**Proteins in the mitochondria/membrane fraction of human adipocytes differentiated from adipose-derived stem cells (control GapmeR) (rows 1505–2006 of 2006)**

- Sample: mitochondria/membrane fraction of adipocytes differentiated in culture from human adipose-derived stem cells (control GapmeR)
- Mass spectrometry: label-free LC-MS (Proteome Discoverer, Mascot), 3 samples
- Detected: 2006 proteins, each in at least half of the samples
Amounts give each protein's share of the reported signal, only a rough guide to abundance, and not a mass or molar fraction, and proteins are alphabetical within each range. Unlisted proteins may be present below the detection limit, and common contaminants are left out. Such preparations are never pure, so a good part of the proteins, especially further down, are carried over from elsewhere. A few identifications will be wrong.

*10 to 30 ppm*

| gene | protein name |
| --- | --- |
| ABCE1 | ATP-binding cassette sub-family E member 1 |
| AGMO | Alkylglycerol monooxygenase |
| AGTRAP | Type-1 angiotensin II receptor-associated protein |
| ALDH1L1 | Cytosolic 10-formyltetrahydrofolate dehydrogenase |
| ANXA4 | Annexin A4 |
| ARHGEF11 | Rho guanine nucleotide exchange factor 11 |
| ARPC2 | Actin-related protein 2/3 complex subunit 2 |
| ATG9A | Autophagy-related protein 9A |
| ATP6V1H | V-type proton ATPase subunit H |
| BCKDHA | 2-oxoisovalerate dehydrogenase subunit alpha, mitochondrial |
| BLVRB | Flavin reductase (NADPH) |
| CAMK2D | Calcium/calmodulin-dependent protein kinase type II subunit delta |
| CKMT1A | Creatine kinase U-type, mitochondrial |
| COL14A1 | Collagen alpha-1(XIV) chain |
| COX15 | Heme A synthase COX15 |
| COX20 | Cytochrome c oxidase assembly protein COX20, mitochondrial |
| CTSL | Procathepsin L |
| CYRIB | CYFIP-related Rac1 interactor B |
| DDX6 | Probable ATP-dependent RNA helicase DDX6 |
| DHODH | Dihydroorotate dehydrogenase (quinone), mitochondrial |
| DNAJB11 | DnaJ homolog subfamily B member 11 |
| EDEM3 | ER degradation-enhancing alpha-mannosidase-like protein 3 |
| EFTUD2 | 116 kDa U5 small nuclear ribonucleoprotein component |
| EIF4G2 | Eukaryotic translation initiation factor 4 gamma 2 |
| ENG | Endoglin |
| ERLEC1 | Endoplasmic reticulum lectin 1 |
| FAR1 | Fatty acyl-CoA reductase 1 |
| FBL | rRNA 2'-O-methyltransferase fibrillarin |
| FTL | Ferritin light chain |
| GGCT | Gamma-glutamylcyclotransferase |
| GLB1 | Beta-galactosidase |
| GRAMD1A | Protein Aster-A |
| HSDL1 | Inactive hydroxysteroid dehydrogenase-like protein 1 |
| ILK | Scaffold protein ILK |
| IST1 | IST1 homolog |
| ITM2B | Integral membrane protein 2B |
| KARS1 | Lysine--tRNA ligase |
| KCT2 | Keratinocyte-associated transmembrane protein 2 |
| KIDINS220 | Kinase D-interacting substrate of 220 kDa |
| LAMTOR1 | Ragulator complex protein LAMTOR1 |
| LARP4B | La-related protein 4B |
| LOXL2 | Lysyl oxidase homolog 2 |
| MRPL3 | Large ribosomal subunit protein uL3m |
| MRPS22 | Small ribosomal subunit protein mS22 |
| MRPS34 | Small ribosomal subunit protein mS34 |
| MT-CO1 | Cytochrome c oxidase subunit 1 |
| MTIF2 | Translation initiation factor IF-2, mitochondrial |
| MTX1 | Metaxin-1 |
| MYBBP1A | Myb-binding protein 1A |
| MYH10 | Myosin-10 |
| MYL11 | Myosin regulatory light chain 11 |
| NCEH1 | Neutral cholesterol ester hydrolase 1 |
| NDUFS7 | NADH dehydrogenase [ubiquinone] iron-sulfur protein 7, mitochondrial |
| NOMO1 | BOS complex subunit NOMO1 |
| NPLOC4 | Nuclear protein localization protein 4 homolog |
| NT5E | 5'-nucleotidase |
| NUP98 | Nuclear pore complex protein Nup98-Nup96 |
| ODR4 | Protein odr-4 homolog |
| OLFM2 | Noelin-2 |
| P2RY12 | P2Y purinoceptor 12 |
| P3H4 | Endoplasmic reticulum protein SC65 |
| PA2G4 | Proliferation-associated protein 2G4 |
| PABPC4 | Polyadenylate-binding protein 4 |
| PARVA | Alpha-parvin |
| PDE12 | 2',5'-phosphodiesterase 12 |
| PFKL | ATP-dependent 6-phosphofructokinase, liver type |
| PIGO | GPI ethanolamine phosphate transferase 3, catalytic subunit |
| PIGS | GPI-anchor transamidase component PIGS |
| PLAA | Phospholipase A-2-activating protein |
| PLS3 | Plastin-3 |
| PLXNA3 | Plexin-A3 |
| PNN | Pinin |
| PSMA4 | Proteasome subunit alpha type-4 |
| PSMD4 | 26S proteasome non-ATPase regulatory subunit 4 |
| PYCR2 | Pyrroline-5-carboxylate reductase 2 |
| RAB2B | Ras-related protein Rab-2B |
| RARS2 | Probable arginine--tRNA ligase, mitochondrial |
| RBM39 | RNA-binding protein 39 |
| RDH13 | Retinol dehydrogenase 13 |
| RHEB | GTP-binding protein Rheb |
| RINT1 | RAD50-interacting protein 1 |
| RPL35A | Large ribosomal subunit protein eL33 |
| RPLP2 | Large ribosomal subunit protein P2 |
| RPS19 | Small ribosomal subunit protein eS19 |
| RPS27L | Ribosomal protein eS27-like |
| RUSF1 | RUS family member 1 |
| S100A14 | Protein S100-A14 |
| S100A6 | Protein S100-A6 |
| SARS2 | Serine--tRNA ligase, mitochondrial |
| SCAP | Sterol regulatory element-binding protein cleavage-activating protein |
| SCUBE3 | Signal peptide, CUB and EGF-like domain-containing protein 3 |
| SLC25A46 | Mitochondrial outer membrane protein SLC25A46 |
| SLC29A1 | Equilibrative nucleoside transporter 1 |
| SLC35E1 | Solute carrier family 35 member E1 |
| SLC35F6 | Solute carrier family 35 member F6 |
| SLC67A1 | Solute carrier family 67 member A1 |
| SNX9 | Sorting nexin-9 |
| SUPV3L1 | ATP-dependent RNA helicase SUPV3L1, mitochondrial |
| TAOK2 | Serine/threonine-protein kinase TAO2 |
| TMEM115 | Transmembrane protein 115 |
| TNS3 | Tensin-3 |
| TRA2B | Transformer-2 protein homolog beta |
| TRIM25 | E3 ubiquitin/ISG15 ligase TRIM25 |
| TSPAN6 | Tetraspanin-6 |
| UBAC2 | Ubiquitin-associated domain-containing protein 2 |
| USP33 | Ubiquitin carboxyl-terminal hydrolase 33 |
| VAMP7 | Vesicle-associated membrane protein 7 |
| VPS26B | Vacuolar protein sorting-associated protein 26B |
| YME1L1 | ATP-dependent zinc metalloprotease YME1L1 |
| ZYX | Zyxin |

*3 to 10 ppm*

| gene name | description |
| --- | --- |
| AARS2 | Alanine--tRNA ligase, mitochondrial |
| ABCA2 | ATP-binding cassette sub-family A member 2 |
| ABHD5 | 1-acylglycerol-3-phosphate O-acyltransferase ABHD5 |
| ACAP2 | Arf-GAP with coiled-coil, ANK repeat and PH domain-containing protein 2 |
| ACOT8 | Acyl-coenzyme A thioesterase 8 |
| ACTR3 | Actin-related protein 3 |
| ADGRL2 | Adhesion G protein-coupled receptor L2 |
| AFDN | Afadin |
| AHCYL1 | S-adenosylhomocysteine hydrolase-like protein 1 |
| AIMP2 | Aminoacyl tRNA synthase complex-interacting multifunctional protein 2 |
| AKAP9 | A-kinase anchor protein 9 |
| AKR1A1 | Aldo-keto reductase family 1 member A1 |
| ALDH1A3 | Retinaldehyde dehydrogenase 3 |
| ALG12 | Dol-P-Man:Man(7)GlcNAc(2)-PP-Dol alpha-1,6-mannosyltransferase |
| ALG2 | Alpha-1,3/1,6-mannosyltransferase ALG2 |
| ALG6 | Dolichyl pyrophosphate Man9GlcNAc2 alpha-1,3-glucosyltransferase |
| ANKHD1 | Ankyrin repeat and KH domain-containing protein 1 |
| ANP32A | Acidic leucine-rich nuclear phosphoprotein 32 family member A |
| ANXA7 | Annexin A7 |
| APEX1 | DNA repair nuclease/redox regulator APEX1 |
| ARF6 | ADP-ribosylation factor 6 |
| ARMC1 | Armadillo repeat-containing protein 1 |
| ARSA | Arylsulfatase A |
| ATAD1 | Outer mitochondrial transmembrane helix translocase |
| ATP6V1D | V-type proton ATPase subunit D |
| ATPAF1 | ATP synthase mitochondrial F1 complex assembly factor 1 |
| ATXN2 | Ataxin-2 |
| ATXN2L | Ataxin-2-like protein |
| AZGP1 | Zinc-alpha-2-glycoprotein |
| B4GALT1 | Beta-1,4-galactosyltransferase 1 |
| BCKDHB | 2-oxoisovalerate dehydrogenase subunit beta, mitochondrial |
| BCS1L | Mitochondrial chaperone BCS1 |
| BNIP3 | BCL2/adenovirus E1B 19 kDa protein-interacting protein 3 |
| BPIFA2 | BPI fold-containing family A member 2 |
| BTD | Biotinidase |
| BZW2 | eIF5-mimic protein 1 |
| CA5B | Carbonic anhydrase 5B, mitochondrial |
| CACYBP | Calcyclin-binding protein |
| CAD | Multifunctional protein CAD |
| CALM1 | Calmodulin-1 |
| CAPG | Macrophage-capping protein |
| CAPN1 | Calpain-1 catalytic subunit |
| CAPN5 | Calpain-5 |
| CD59 | CD59 glycoprotein |
| CDH2 | Cadherin-2 |
| CHD4 | Chromodomain-helicase-DNA-binding protein 4 |
| CHPF | Chondroitin sulfate synthase 2 |
| CLASP2 | CLIP-associating protein 2 |
| CLIC1 | Chloride intracellular channel protein 1 |
| CLIC4 | Chloride intracellular channel protein 4 |
| CLIP1 | CAP-Gly domain-containing linker protein 1 |
| CLN3 | Battenin |
| CNTNAP1 | Contactin-associated protein 1 |
| COQ9 | Ubiquinone biosynthesis protein COQ9, mitochondrial |
| CPNE3 | Copine-3 |
| CPSF6 | Cleavage and polyadenylation specificity factor subunit 6 |
| CRYZ | Quinone oxidoreductase |
| CUL3 | Cullin-3 |
| CUL5 | Cullin-5 |
| CUX1 | Homeobox protein cut-like 1 |
| D2HGDH | D-2-hydroxyglutarate dehydrogenase, mitochondrial |
| DAP3 | Small ribosomal subunit protein mS29 |
| DAZAP1 | DAZ-associated protein 1 |
| DCUN1D3 | DCN1-like protein 3 |
| DDAH2 | Putative hydrolase DDAH2 |
| DDX19B | ATP-dependent RNA helicase DDX19B |
| DHRS1 | Dehydrogenase/reductase SDR family member 1 |
| DHRS3 | Short-chain dehydrogenase/reductase 3 |
| DKC1 | H/ACA ribonucleoprotein complex subunit DKC1 |
| DNAJA1 | DnaJ homolog subfamily A member 1 |
| DNAJB12 | DnaJ homolog subfamily B member 12 |
| DOCK5 | Dedicator of cytokinesis protein 5 |
| DYNC1I2 | Cytoplasmic dynein 1 intermediate chain 2 |
| DYNC1LI1 | Cytoplasmic dynein 1 light intermediate chain 1 |
| ECE1 | Endothelin-converting enzyme 1 |
| EEF1B2 | Elongation factor 1-beta |
| EFR3A | Protein EFR3 homolog A |
| EHD4 | EH domain-containing protein 4 |
| EIF2A | Eukaryotic translation initiation factor 2A |
| EIF3E | Eukaryotic translation initiation factor 3 subunit E |
| EIF3F | Eukaryotic translation initiation factor 3 subunit F |
| EIF5A | Eukaryotic translation initiation factor 5A-1 |
| ELMO2 | Engulfment and cell motility protein 2 |
| EMC7 | Endoplasmic reticulum membrane protein complex subunit 7 |
| EMP3 | Epithelial membrane protein 3 |
| EPDR1 | Mammalian ependymin-related protein 1 |
| EPS8 | Epidermal growth factor receptor kinase substrate 8 |
| EXOC3 | Exocyst complex component 3 |
| EXOC4 | Exocyst complex component 4 |
| FAHD1 | Oxaloacetate tautomerase FAHD1, mitochondrial |
| FAM234A | Protein FAM234A |
| FAM3C | Protein FAM3C |
| FAM98A | Protein FAM98A |
| FARP2 | FERM, ARHGEF and pleckstrin domain-containing protein 2 |
| FBN1 | Fibrillin-1 |
| FKBP2 | Peptidyl-prolyl cis-trans isomerase FKBP2 |
| FNDC3A | Fibronectin type-III domain-containing protein 3A |
| FOXRED1 | FAD-dependent oxidoreductase domain-containing protein 1 |
| FUBP1 | Far upstream element-binding protein 1 |
| FXR2 | RNA-binding protein FXR2 |
| FZD4 | Frizzled-4 |
| GAA | Lysosomal alpha-glucosidase |
| GALNT1 | Polypeptide N-acetylgalactosaminyltransferase 1 |
| GBP2 | Guanylate-binding protein 2 |
| GFAP | Glial fibrillary acidic protein |
| GFM2 | Ribosome-releasing factor 2, mitochondrial |
| GGH | Gamma-glutamyl hydrolase |
| GGT7 | Glutathione hydrolase 7 |
| GK | Glycerol kinase |
| GNG12 | Guanine nucleotide-binding protein G(I)/G(S)/G(O) subunit gamma-12 |
| GNPAT | Dihydroxyacetone phosphate acyltransferase |
| GPAT4 | Glycerol-3-phosphate acyltransferase 4 |
| GPR89A | Golgi pH regulator A |
| GRSF1 | G-rich sequence factor 1 |
| GSTM2 | Glutathione S-transferase Mu 2 |
| GUF1 | Translation factor GUF1, mitochondrial |
| H2BC20P | Putative histone H2B type 2-C |
| HARS1 | Histidine--tRNA ligase, cytoplasmic |
| HARS2 | Histidine--tRNA ligase, mitochondrial |
| HNRNPAB | Heterogeneous nuclear ribonucleoprotein A/B |
| HSD11B1 | 11-beta-hydroxysteroid dehydrogenase 1 |
| HSD11B2 | 11-beta-hydroxysteroid dehydrogenase type 2 |
| HSPA2 | Heat shock-related 70 kDa protein 2 |
| HTRA2 | Serine protease HTRA2, mitochondrial |
| HTT | Huntingtin |
| IBA57 | Iron-sulfur cluster assembly factor IBA57, mitochondrial |
| IDI1 | Isopentenyl-diphosphate Delta-isomerase 1 |
| IDUA | Alpha-L-iduronidase |
| IPO4 | Importin-4 |
| ITFG1 | T-cell immunomodulatory protein |
| KDELR1 | ER lumen protein-retaining receptor 1 |
| L2HGDH | L-2-hydroxyglutarate dehydrogenase, mitochondrial |
| LACTB | Serine beta-lactamase-like protein LACTB, mitochondrial |
| LGALS7 | Galectin-7 |
| LLGL1 | Lethal(2) giant larvae protein homolog 1 |
| LMNB1 | Lamin-B1 |
| LONP2 | Lon protease homolog 2, peroxisomal |
| LPGAT1 | Acyl-CoA:lysophosphatidylglycerol acyltransferase 1 |
| LPIN1 | Phosphatidate phosphatase LPIN1 |
| MACROD1 | ADP-ribose glycohydrolase MACROD1 |
| MACROH2A1 | Core histone macro-H2A.1 |
| MAN1A1 | Mannosyl-oligosaccharide 1,2-alpha-mannosidase IA |
| MAP2K2 | Dual specificity mitogen-activated protein kinase kinase 2 |
| MARS1 | Methionine--tRNA ligase, cytoplasmic |
| MESD | LRP chaperone MESD |
| MGAT2 | Alpha-1,6-mannosyl-glycoprotein 2-beta-N-acetylglucosaminyltransferase |
| MMAA | Methylmalonic aciduria type A protein, mitochondrial |
| MON2 | Protein MON2 homolog |
| MRPL20 | Large ribosomal subunit protein bL20m |
| MRPL21 | Large ribosomal subunit protein bL21m |
| MRPL47 | Large ribosomal subunit protein uL29m |
| MRPS17 | Small ribosomal subunit protein uS17m |
| MRPS2 | Small ribosomal subunit protein uS2m |
| MRPS27 | Small ribosomal subunit protein mS27 |
| MTARC1 | Mitochondrial amidoxime-reducing component 1 |
| MYCBP2 | E3 ubiquitin-protein ligase MYCBP2 |
| MYL1 | Myosin light chain 1/3, skeletal muscle isoform |
| NACA | Nascent polypeptide-associated complex subunit alpha, muscle-specific form |
| NDUFA8 | NADH dehydrogenase [ubiquinone] 1 alpha subcomplex subunit 8 |
| NDUFS4 | NADH dehydrogenase [ubiquinone] iron-sulfur protein 4, mitochondrial |
| NFS1 | Cysteine desulfurase |
| NIPSNAP1 | Protein NipSnap homolog 1 |
| NIPSNAP3A | Protein NipSnap homolog 3A |
| NIT2 | Omega-amidase NIT2 |
| NLN | Neurolysin, mitochondrial |
| NRAS | GTPase NRas |
| NRDC | Nardilysin |
| NUDT19 | Acyl-coenzyme A diphosphatase NUDT19 |
| NUP155 | Nuclear pore complex protein Nup155 |
| NUP214 | Nuclear pore complex protein Nup214 |
| OXSM | 3-oxoacyl-[acyl-carrier-protein] synthase, mitochondrial |
| OXSR1 | Serine/threonine-protein kinase OSR1 |
| PAK2 | Serine/threonine-protein kinase PAK 2 |
| PARK7 | Parkinson disease protein 7 |
| PARP4 | Protein mono-ADP-ribosyltransferase PARP4 |
| PCYT1A | Choline-phosphate cytidylyltransferase A |
| PDPR | Pyruvate dehydrogenase phosphatase regulatory subunit, mitochondrial |
| PHKB | Phosphorylase b kinase regulatory subunit beta |
| PI4KA | Phosphatidylinositol 4-kinase alpha |
| PIGR | Polymeric immunoglobulin receptor |
| PIK3R4 | Phosphoinositide 3-kinase regulatory subunit 4 |
| PIP4P1 | Type 1 phosphatidylinositol 4,5-bisphosphate 4-phosphatase |
| PKP3 | Plakophilin-3 |
| PLCD1 | 1-phosphatidylinositol 4,5-bisphosphate phosphodiesterase delta-1 |
| PLXNA4 | Plexin-A4 |
| PML | Protein PML |
| POFUT1 | GDP-fucose protein O-fucosyltransferase 1 |
| POGLUT1 | Protein O-glucosyltransferase 1 |
| PPFIA1 | Liprin-alpha-1 |
| PPIC | Peptidyl-prolyl cis-trans isomerase C |
| PPP1CA | Serine/threonine-protein phosphatase PP1-alpha catalytic subunit |
| PRKCD | Protein kinase C delta type |
| PROCR | Endothelial protein C receptor |
| PRPF40A | Pre-mRNA-processing factor 40 homolog A |
| PRRC2A | Protein PRRC2A |
| PSMB3 | Proteasome subunit beta type-3 |
| PSMB5 | Proteasome subunit beta type-5 |
| PSMC4 | 26S proteasome regulatory subunit 6B |
| PSMC6 | 26S proteasome regulatory subunit 10B |
| PSMD14 | 26S proteasome non-ATPase regulatory subunit 14 |
| PSMD6 | 26S proteasome non-ATPase regulatory subunit 6 |
| PSMD8 | 26S proteasome non-ATPase regulatory subunit 8 |
| PTGIS | Prostacyclin synthase |
| PTPN23 | Tyrosine-protein phosphatase non-receptor type 23 |
| PYGM | Glycogen phosphorylase, muscle form |
| RAB30 | Ras-related protein Rab-30 |
| RAB8B | Ras-related protein Rab-8B |
| RABGAP1 | Rab GTPase-activating protein 1 |
| RABL6 | Rab-like protein 6 |
| RAD50 | DNA repair protein RAD50 |
| RALA | Ras-related protein Ral-A |
| RANGAP1 | Ran GTPase-activating protein 1 |
| RAP1GDS1 | Rap1 GTPase-GDP dissociation stimulator 1 |
| RARS1 | Arginine--tRNA ligase, cytoplasmic |
| RBM4 | RNA-binding protein 4 |
| RMC1 | Regulator of MON1-CCZ1 complex |
| RMND1 | Required for meiotic nuclear division protein 1 homolog |
| RNF170 | E3 ubiquitin-protein ligase RNF170 |
| ROCK1 | Rho-associated protein kinase 1 |
| RPL37A | Large ribosomal subunit protein eL43 |
| RPS10 | Small ribosomal subunit protein eS10 |
| RPS17 | Small ribosomal subunit protein eS17 |
| RPS24 | Small ribosomal subunit protein eS24 |
| RRAGA | Ras-related GTP-binding protein A |
| RTN4IP1 | NAD(P)H oxidoreductase RTN4IP1, mitochondrial |
| RUVBL1 | RuvB-like 1 |
| SAFB2 | Scaffold attachment factor B2 |
| SCYL2 | SCY1-like protein 2 |
| SDC2 | Syndecan-2 |
| SFXN4 | Sideroflexin-4 |
| SGCD | Delta-sarcoglycan |
| SGPP1 | Sphingosine-1-phosphate phosphatase 1 |
| SH3KBP1 | SH3 domain-containing kinase-binding protein 1 |
| SLC25A19 | Mitochondrial thiamine pyrophosphate carrier |
| SLC25A44 | Solute carrier family 25 member 44 |
| SLC30A7 | Zinc transporter 7 |
| SLC39A11 | Zinc transporter ZIP11 |
| SLC44A2 | Choline transporter-like protein 2 |
| SLC5A3 | Sodium/myo-inositol cotransporter |
| SNRNP70 | U1 small nuclear ribonucleoprotein 70 kDa |
| SNRPD3 | Small nuclear ribonucleoprotein Sm D3 |
| SNX1 | Sorting nexin-1 |
| SNX18 | Sorting nexin-18 |
| SOD3 | Extracellular superoxide dismutase [Cu-Zn] |
| SON | Protein SON |
| SORBS1 | Sorbin and SH3 domain-containing protein 1 |
| SPAG9 | C-Jun-amino-terminal kinase-interacting protein 4 |
| SPG7 | Mitochondrial inner membrane m-AAA protease component paraplegin |
| SPRYD4 | SPRY domain-containing protein 4 |
| SRD5A3 | Polyprenal reductase |
| SREBF1 | Sterol regulatory element-binding protein 1 |
| SRP68 | Signal recognition particle subunit SRP68 |
| SRSF11 | Serine/arginine-rich splicing factor 11 |
| STARD3NL | STARD3 N-terminal-like protein |
| STAT1 | Signal transducer and activator of transcription 1-alpha/beta |
| STIP1 | Stress-induced-phosphoprotein 1 |
| STK10 | Serine/threonine-protein kinase 10 |
| STK39 | STE20/SPS1-related proline-alanine-rich protein kinase |
| STX11 | Syntaxin-11 |
| STX18 | Syntaxin-18 |
| SUPT16H | FACT complex subunit SPT16 |
| SYNE3 | Nesprin-3 |
| TAF15 | TATA-binding protein-associated factor 2N |
| TEX2 | Testis-expressed protein 2 |
| TFG | Protein TFG |
| THOC2 | THO complex subunit 2 |
| TMEM128 | Transmembrane protein 128 |
| TMEM131 | Transmembrane protein 131 |
| TMEM14C | Transmembrane protein 14C |
| TMEM164 | Transmembrane protein 164 |
| TMEM30A | Cell cycle control protein 50A |
| TMEM63B | Mechanosensitive cation channel TMEM63B |
| TOM1 | Target of Myb1 membrane trafficking protein |
| TRIM28 | Transcription intermediary factor 1-beta |
| TRPV2 | Transient receptor potential cation channel subfamily V member 2 |
| TSPAN13 | Tetraspanin-13 |
| TSPAN14 | Tetraspanin-14 |
| TTYH3 | Protein tweety homolog 3 |
| TWF1 | Twinfilin-1 |
| TXNDC11 | Thioredoxin domain-containing protein 11 |
| TXNIP | Thioredoxin-interacting protein |
| U2AF1L5 | Splicing factor U2AF 35 kDa subunit-like protein |
| UBE2J1 | Ubiquitin-conjugating enzyme E2 J1 |
| UGDH | UDP-glucose 6-dehydrogenase |
| UGGT2 | UDP-glucose:glycoprotein glucosyltransferase 2 |
| UQCC1 | Ubiquinol-cytochrome c reductase complex assembly factor 1 |
| USP10 | Ubiquitin carboxyl-terminal hydrolase 10 |
| USP24 | Ubiquitin carboxyl-terminal hydrolase 24 |
| USP30 | Ubiquitin carboxyl-terminal hydrolase 30 |
| VAC14 | Protein VAC14 homolog |
| VPS18 | Vacuolar protein sorting-associated protein 18 homolog |
| VPS45 | Vacuolar protein sorting-associated protein 45 |
| WLS | Protein wntless homolog |
| YBX3 | Y-box-binding protein 3 |
| YIF1A | Protein YIF1A |
| ZC3HAV1 | Zinc finger CCCH-type antiviral protein 1 |
| ZFYVE21 | Zinc finger FYVE domain-containing protein 21 |

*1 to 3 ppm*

| gene | name |
| --- | --- |
| ADAM9 | Disintegrin and metalloproteinase domain-containing protein 9 |
| AKAP13 | A-kinase anchor protein 13 |
| ALCAM | CD166 antigen |
| ARL8A | ADP-ribosylation factor-like protein 8A |
| ATP11C | Phospholipid-transporting ATPase IG |
| BAG3 | BAG family molecular chaperone regulator 3 |
| BAX | Apoptosis regulator BAX |
| CAPNS1 | Calpain small subunit 1 |
| CDC42EP4 | Cdc42 effector protein 4 |
| CDC5L | Cell division cycle 5-like protein |
| CMBL | Carboxymethylenebutenolidase homolog |
| COPS2 | COP9 signalosome complex subunit 2 |
| CP | Ceruloplasmin |
| CRYBG1 | Beta/gamma crystallin domain-containing protein 1 |
| CSNK2A1 | Casein kinase II subunit alpha |
| CTAGE1 | cTAGE family member 2 |
| DGAT2 | Diacylglycerol O-acyltransferase 2 |
| DHTKD1 | 2-oxoadipate dehydrogenase complex component E1 |
| DIAPH1 | Protein diaphanous homolog 1 |
| DMBT1 | Scavenger receptor cysteine-rich domain-containing protein DMBT1 |
| ECSIT | Evolutionarily conserved signaling intermediate in Toll pathway, mitochondrial |
| EIF4A3 | Eukaryotic initiation factor 4A-III |
| ENDOG | Endonuclease G, mitochondrial |
| EOGT | EGF domain-specific O-linked N-acetylglucosamine transferase |
| EPHB4 | Ephrin type-B receptor 4 |
| ERGIC2 | Endoplasmic reticulum-Golgi intermediate compartment protein 2 |
| FAM210B | Protein FAM210B, mitochondrial |
| GCC2 | GRIP and coiled-coil domain-containing protein 2 |
| GIGYF2 | GRB10-interacting GYF protein 2 |
| GLRX3 | Glutaredoxin-3 |
| GOLGA1 | Golgin subfamily A member 1 |
| GSTM3 | Glutathione S-transferase Mu 3 |
| GUSB | Beta-glucuronidase |
| HAL | Histidine ammonia-lyase |
| HLA-E | HLA class I histocompatibility antigen, alpha chain E |
| HNRNPF | Heterogeneous nuclear ribonucleoprotein F |
| IGF2BP2 | Insulin-like growth factor 2 mRNA-binding protein 2 |
| IPO9 | Importin-9 |
| ISLR | Immunoglobulin superfamily containing leucine-rich repeat protein |
| ISOC2 | Isochorismatase domain-containing protein 2 |
| ITGB3 | Integrin beta-3 |
| ITSN2 | Intersectin-2 |
| LPP | Lipoma-preferred partner |
| LRIG1 | Leucine-rich repeats and immunoglobulin-like domains protein 1 |
| LRRC47 | Leucine-rich repeat-containing protein 47 |
| LSG1 | Large subunit GTPase 1 homolog |
| MAN2B1 | Lysosomal alpha-mannosidase |
| ME3 | NADP-dependent malic enzyme, mitochondrial |
| MFN1 | Mitofusin-1 |
| MICU1 | Calcium uptake protein 1, mitochondrial |
| MIPEP | Mitochondrial intermediate peptidase |
| MYO6 | Unconventional myosin-VI |
| NAMPT | Nicotinamide phosphoribosyltransferase |
| NAP1L1 | Nucleosome assembly protein 1-like 1 |
| NEO1 | Neogenin |
| PDLIM1 | PDZ and LIM domain protein 1 |
| PON1 | Serum paraoxonase/arylesterase 1 |
| PRKAR2B | cAMP-dependent protein kinase type II-beta regulatory subunit |
| PSAT1 | Phosphoserine aminotransferase |
| PTPRF | Receptor-type tyrosine-protein phosphatase F |
| RAB3A | Ras-related protein Rab-3A |
| RAB4A | Ras-related protein Rab-4A |
| RCC1L | RCC1-like G exchanging factor-like protein |
| RPS15A | Small ribosomal subunit protein uS8 |
| S100A11 | Protein S100-A11 |
| SARS1 | Serine--tRNA ligase, cytoplasmic |
| SCYL3 | Protein-associating with the carboxyl-terminal domain of ezrin |
| SEMA3G | Semaphorin-3G |
| SERPINB6 | Serpin B6 |
| SH3PXD2B | SH3 and PX domain-containing protein 2B |
| SLC12A5 | Solute carrier family 12 member 5 |
| SLC25A15 | Mitochondrial ornithine transporter 1 |
| SLC9A9 | Sodium/hydrogen exchanger 9 |
| SPATA20 | Spermatogenesis-associated protein 20 |
| SRCIN1 | SRC kinase signaling inhibitor 1 |
| TBRG4 | FAST kinase domain-containing protein 4 |
| TENM3 | Teneurin-3 |
| UACA | Uveal autoantigen with coiled-coil domains and ankyrin repeats |
| UQCRB | Cytochrome b-c1 complex subunit 7 |
| USE1 | Vesicle transport protein USE1 |
| USP19 | Ubiquitin carboxyl-terminal hydrolase 19 |
| XPNPEP2 | Xaa-Pro aminopeptidase 2 |

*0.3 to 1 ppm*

| gene | description |
| --- | --- |
| COX18 | Cytochrome c oxidase assembly protein COX18, mitochondrial |
| DUT | Deoxyuridine 5'-triphosphate nucleotidohydrolase, mitochondrial |
| LRP1B | Low-density lipoprotein receptor-related protein 1B |
| MAN1A2 | Mannosyl-oligosaccharide 1,2-alpha-mannosidase IB |
| NCCRP1 | F-box only protein 50 |
| POF1B | Protein POF1B |
| QRSL1 | Glutamyl-tRNA(Gln) amidotransferase subunit A, mitochondrial |
| RBM25 | RNA-binding protein 25 |
| ROR1 | Inactive tyrosine-protein kinase transmembrane receptor ROR1 |
| STAU2 | Double-stranded RNA-binding protein Staufen homolog 2 |
| TMEM259 | Membralin |
| XPO7 | Exportin-7 |
| YARS1 | Tyrosine--tRNA ligase, cytoplasmic |